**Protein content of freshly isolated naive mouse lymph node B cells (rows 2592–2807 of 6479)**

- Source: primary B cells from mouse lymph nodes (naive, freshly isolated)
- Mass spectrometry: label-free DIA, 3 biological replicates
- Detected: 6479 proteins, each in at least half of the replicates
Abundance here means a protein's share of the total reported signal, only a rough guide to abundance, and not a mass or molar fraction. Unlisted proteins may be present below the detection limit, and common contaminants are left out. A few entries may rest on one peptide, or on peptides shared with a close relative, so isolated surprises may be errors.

rank	gene_name	name	abundance (ppm)
2592	Dap3	Small ribosomal subunit protein mS29	26
2593	Fam3c	Protein FAM3C	26
2594	Thumpd3	tRNA (guanine(6)-N(2))-methyltransferase THUMP3	26
2595	Ebf1	Transcription factor COE1	26
2596	Nck1	SH2/SH3 adapter protein Nck1	26
2597	Saal1	Protein SAAL1	26
2598	Araf	Serine/threonine-protein kinase A-Raf	26
2599	Gbe1	1,4-alpha-glucan-branching enzyme	26
2600	Cep250	Centrosome-associated protein CEP250	26
2601	Pus7	Pseudouridylate synthase 7 homolog	26
2602	Ehd2	EH domain-containing protein 2	26
2603	Cep170	Centrosomal protein of 170 kDa	26
2604	Nrm	Nurim	26
2605	Plekhf2	Pleckstrin homology domain-containing family F member 2	26
2606	Cstf2t	Cleavage stimulation factor subunit 2 tau variant	26
2607	Ripk1	Receptor-interacting serine/threonine-protein kinase 1	26
2608	Mettl16	RNA N(6)-adenosine-methyltransferase METTL16	26
2609	Selenof	Selenoprotein F	26
2610	Irak4	Interleukin-1 receptor-associated kinase 4	26
2611	Vps51	Vacuolar protein sorting-associated protein 51 homolog	26
2612	Snx17	Sorting nexin-17	26
2613	Skic3	Superkiller complex protein 3	26
2614	Men1	Menin	26
2615	Ints6	Integrator complex subunit 6	26
2616	Mpdu1	Mannose-P-dolichol utilization defect 1 protein	26
2617	Mtss1	Protein MTSS 1	26
2618	Igkv6-17	Immunoglobulin kappa chain variable 6-17	26
2619	Pum1	Pumilio homolog 1	26
2620	Gyg1	Glycogenin-1	26
2621	Gm2a	Ganglioside GM2 activator	26
2622	Bud23	18S rRNA (guanine-N(7))-methyltransferase	26
2623	Rtn4	Reticulon-4	26
2624	Trappc12	Trafficking protein particle complex subunit 12	26
2625	Terf2ip	Telomeric repeat-binding factor 2-interacting protein 1	26
2626	Usp3	Ubiquitin carboxyl-terminal hydrolase 3	26
2627	Wdr70	WD repeat-containing protein 70	26
2628	Xrn1	5'-3' exoribonuclease 1	26
2629	Strn4	Striatin-4	26
2630	Kat8	Histone acetyltransferase KAT8	26
2631	C4b	Complement C4-B	26
2632	Ufm1	Ubiquitin-fold modifier 1	26
2633	Rnf31	E3 ubiquitin-protein ligase RNF31	26
2634	Fcgr2	Low affinity immunoglobulin gamma Fc region receptor II	26
2635	Irf2	Interferon regulatory factor 2	26
2636	Utp23	rRNA-processing protein UTP23 homolog	26
2637	Coq3	Ubiquinone biosynthesis O-methyltransferase, mitochondrial	26
2638	Spin1	Spindlin-1	25
2639	Fnta	Protein farnesyltransferase/geranylgeranyltransferase type-1 subunit alpha	25
2640	Srp9	Signal recognition particle 9 kDa protein	25
2641	Pygl	Glycogen phosphorylase, liver form	25
2642	Nup62	Nuclear pore glycoprotein p62	25
2643	Ighv1-18	A0A0A6Immunoglobulin heavy variable V1-18	25
2644	Pum2	Pumilio homolog 2	25
2645	Ilvbl	2-hydroxyacyl-CoA lyase 2	25
2646	Amdhd2	N-acetylglucosamine-6-phosphate deacetylase	25
2647	Nt5c3b	7-methylguanosine phosphate-specific 5'-nucleotidase	25
2648	Cdk9	Cyclin-dependent kinase 9	25
2649	Fadd	FAS-associated death domain protein	25
2650	Rcl1	RNA 3'-terminal phosphate cyclase-like protein	25
2651	Ddx10	Probable ATP-dependent RNA helicase DDX10	25
2652	Dbr1	Lariat debranching enzyme	25
2653	Fam114a2	Protein FAM114A2	25
2654	Gfm1	Elongation factor G, mitochondrial	25
2655	Vta1	Vacuolar protein sorting-associated protein VTA1 homolog	25
2656	Smarcal1	SWI/SNF-related matrix-associated actin-dependent regulator of chromatin subfamily A-like protein 1	25
2657	Isoc2a	Isochorismatase domain-containing protein 2A	25
2658	Eif2b3	B1Eukaryotic translation initiation factor 2B, subunit 3	25
2659	Ap3m1	AP-3 complex subunit mu-1	25
2660	Tram1	Translocating chain-associated membrane protein 1	25
2661	Dok1	Docking protein 1	25
2662	Wdr7	WD repeat-containing protein 7	25
2663	Pdk1	[Pyruvate dehydrogenase (acetyl-transferring)] kinase isozyme 1, mitochondrial	25
2664	Zc3hc1	Zinc finger C3HC-type protein 1	25
2665	Sugp1	SURP and G-patch domain-containing protein 1	25
2666	Kdm5a	Lysine-specific demethylase 5A	25
2667	P01644	Ig kappa chain V-V region HP R16.7	25
2668	Entpd5	Ectonucleoside triphosphate diphosphohydrolase 5	25
2669	Mia3	Transport and Golgi organization protein 1 homolog	25
2670	Jade2	E3 ubiquitin-protein ligase Jade-2	25
2671	Bphl	Serine hydrolase BPHL	25
2672	Ncstn	Nicastrin	25
2673	Mgat1	Alpha-1,3-mannosyl-glycoprotein 2-beta-N-acetylglucosaminyltransferase	25
2674	Aacs	Acetoacetyl-CoA synthetase	25
2675	Sdhc	Succinate dehydrogenase cytochrome b560 subunit, mitochondrial	25
2676	Micos13	MICOS complex subunit MIC13	25
2677	Creld2	Protein disulfide isomerase Creld2	25
2678	Pwp2	Periodic tryptophan protein 2 homolog	25
2679	Vav2	Guanine nucleotide exchange factor VAV2	25
2680	Fn3krp	Ketosamine-3-kinase	25
2681	Znf622	Cytoplasmic 60S subunit biogenesis factor ZNF622	25
2682	Dennd6a	Protein DENND6A	25
2683	Lancl1	Glutathione S-transferase LANCL1	25
2684	Gmeb1	Glucocorticoid modulatory element-binding protein 1	25
2685	Ppp1r10	Serine/threonine-protein phosphatase 1 regulatory subunit 10	25
2686	Dmap1	DNA methyltransferase 1-associated protein 1	25
2687	Scyl2	SCY1-like protein 2	25
2688	Pithd1	PITH domain-containing protein 1	25
2689	Fto	Alpha-ketoglutarate-dependent dioxygenase FTO	25
2690	Sh2d3c	SH2 domain-containing protein 3C	25
2691	Ercc4	DNA repair endonuclease XPF	25
2692	Pfdn1	Prefoldin subunit 1	25
2693	Mccc1	Methylcrotonoyl-CoA carboxylase subunit alpha, mitochondrial	25
2694	Arid4a	AT-rich interactive domain-containing protein 4A	25
2695	Vps45	Vacuolar protein sorting-associated protein 45	24
2696	Clip1	CAP-Gly domain-containing linker protein 1	24
2697	Fam98c	E9Family with sequence similarity 98, member C	24
2698	Ddx52	Probable ATP-dependent RNA helicase DDX52	24
2699	Dhcr7	7-dehydrocholesterol reductase	24
2700	Dcaf8	DDB1- and CUL4-associated factor 8	24
2701	Kmt2a	Histone-lysine N-methyltransferase 2A	24
2702	Skic2	Superkiller complex protein 2	24
2703	Scaf8	SR-related and CTD-associated factor 8	24
2704	Fcsk	L-fucose kinase	24
2705	Sdr39u1	Epimerase family protein SDR39U1	24
2706	Q6PIU9	Uncharacterized protein FLJ45252 homolog	24
2707	Pcbd2	Pterin-4-alpha-carbinolamine dehydratase 2	24
2708	Mcat	Malonyl-CoA-acyl carrier protein transacylase, mitochondrial	24
2709	Ndufb3	NADH dehydrogenase [ubiquinone] 1 beta subcomplex subunit 3	24
2710	Brat1	Integrator complex assembly factor BRAT1	24
2711	Cpm	Carboxypeptidase M	24
2712	Ints8	Integrator complex subunit 8	24
2713	Irf2bpl	Probable E3 ubiquitin-protein ligase IRF2BPL	24
2714	Hsdl2	Hydroxysteroid dehydrogenase-like protein 2	24
2715	Taf1	Transcription initiation factor TFIID subunit 1	24
2716	Mrpl37	Large ribosomal subunit protein mL37	24
2717	Cnpy3	Protein canopy homolog 3	24
2718	Ubr2	E3 ubiquitin-protein ligase UBR2	24
2719	Grwd1	Glutamate-rich WD repeat-containing protein 1	24
2720	Snx4	Sorting nexin-4	24
2721	Wdr26	WD repeat-containing protein 26	24
2722	Mrpl15	Large ribosomal subunit protein uL15m	24
2723	Chlsn	Cholesin	24
2724	Aatf	Protein AATF	24
2725	Calhm2	Calcium homeostasis modulator protein 2	24
2726	Ptrh2	Peptidyl-tRNA hydrolase 2, mitochondrial	24
2727	Ldah	Lipid droplet-associated hydrolase	24
2728	Icam2	Intercellular adhesion molecule 2	24
2729	P01654	Ig kappa chain V-III region PC 2880/PC 1229	24
2730	Ppp4r1	Serine/threonine-protein phosphatase 4 regulatory subunit 1	24
2731	Ada	Adenosine deaminase	24
2732	Dstn	Destrin	24
2733	Tnfaip3	Tumor necrosis factor alpha-induced protein 3	24
2734	Mef2c	Myocyte-specific enhancer factor 2C	24
2735	Pwp1	Periodic tryptophan protein 1 homolog	24
2736	Klc4	Kinesin light chain 4	24
2737	Sephs2	Selenide, water dikinase 2	24
2738	Naa25	N-alpha-acetyltransferase 25, NatB auxiliary subunit	24
2739	Ercc3	General transcription and DNA repair factor IIH helicase/translocase subunit XPB	24
2740	Ttc7a	Tetratricopeptide repeat protein 7A	24
2741	Trappc3	Trafficking protein particle complex subunit 3	24
2742	Polb	DNA polymerase beta	24
2743	Pecam1	Platelet endothelial cell adhesion molecule	24
2744	Rdh14	Retinol dehydrogenase 14	24
2745	Lrch3	DISP complex protein LRCH3	24
2746	Xpc	DNA repair protein complementing XP-C cells homolog	24
2747	Cd2bp2	CD2 antigen cytoplasmic tail-binding protein 2	24
2748	Cd55	Complement decay-accelerating factor, GPI-anchored	24
2749	Idi1	Isopentenyl-diphosphate Delta-isomerase 1	24
2750	Zranb2	Zinc finger Ran-binding domain-containing protein 2	23
2751	Dhx57	Putative ATP-dependent RNA helicase DHX57	23
2752	Rps6ka4	Ribosomal protein S6 kinase alpha-4	23
2753	Nudt3	Diphosphoinositol polyphosphate phosphohydrolase 1	23
2754	Hdac10	Polyamine deacetylase HDAC10	23
2755	Jpt2	Jupiter microtubule associated homolog 2	23
2756	Tbc1d13	TBC1 domain family member 13	23
2757	Mpp1	55 kDa erythrocyte membrane protein	23
2758	Pip4k2c	Phosphatidylinositol 5-phosphate 4-kinase type-2 gamma	23
2759	Ppp2r1b	Serine/threonine-protein phosphatase 2A 65 kDa regulatory subunit A beta isoform	23
2760	Uba5	Ubiquitin-like modifier-activating enzyme 5	23
2761	Atp6v1g1	V-type proton ATPase subunit G 1	23
2762	Dctn3	Dynactin subunit 3	23
2763	Ufc1	Ubiquitin-fold modifier-conjugating enzyme 1	23
2764	Mrps30	Large ribosomal subunit protein mL65	23
2765	Dcaf13	DDB1- and CUL4-associated factor 13	23
2766	Oga	Protein O-GlcNAcase	23
2767	Ythdc1	YTH domain-containing protein 1	23
2768	Coasy	Bifunctional coenzyme A synthase	23
2769	Bms1	Q6BMS1 homolog, ribosome assembly protein (Yeast)	23
2770	Trex1	Three-prime repair exonuclease 1	23
2771	Psmg1	Proteasome assembly chaperone 1	23
2772	Sptlc2	Serine palmitoyltransferase 2	23
2773	Itgb7	Integrin beta-7	23
2774	Spg21	Maspardin	23
2775	Slain2	SLAIN motif-containing protein 2	23
2776	Ctc1	CST complex subunit CTC1	23
2777	Ktn1	Kinectin	23
2778	Lancl2	LanC-like protein 2	23
2779	H2ax	Histone H2AX	23
2780	Yme1l1	ATP-dependent zinc metalloprotease YME1L1	23
2781	Mtnd4	NADH-ubiquinone oxidoreductase chain 4	23
2782	Ptcd3	Small ribosomal subunit protein mS39	23
2783	Mccc2	Methylcrotonoyl-CoA carboxylase beta chain, mitochondrial	23
2784	Pacsin1	Protein kinase C and casein kinase substrate in neurons protein 1	23
2785	Hexa	Beta-hexosaminidase subunit alpha	23
2786	Nup35	Nucleoporin NUP35	23
2787	Setd2	Histone-lysine N-methyltransferase SETD2	23
2788	Cnot9	CCR4-NOT transcription complex subunit 9	23
2789	Strn3	Striatin-3	23
2790	Sap130	Histone deacetylase complex subunit SAP130	23
2791	Hexim1	Protein HEXIM1	23
2792	Rttn	Rotatin	23
2793	Vipas39	Spermatogenesis-defective protein 39 homolog	23
2794	Mtx1	Metaxin-1	23
2795	Arhgap27	Rho GTPase-activating protein 27	23
2796	Rrm1	Ribonucleoside-diphosphate reductase large subunit	23
2797	Ints11	Integrator complex subunit 11	23
2798	Trpv2	Transient receptor potential cation channel subfamily V member 2	23
2799	Wdr6	tRNA (34-2'-O)-methyltransferase regulator WDR6	23
2800	Nubp1	Cytosolic Fe-S cluster assembly factor NUBP1	23
2801	Mia2	Melanoma inhibitory activity protein 2	23
2802	Bnip1	Vesicle transport protein SEC20	23
2803	Gnpat	Dihydroxyacetone phosphate acyltransferase	23
2804	Ppif	Peptidyl-prolyl cis-trans isomerase F, mitochondrial	23
2805	C2cd2l	Phospholipid transfer protein C2CD2L	23
2806	Dcxr	L-xylulose reductase	23
2807	Ado	2-aminoethanethiol dioxygenase	23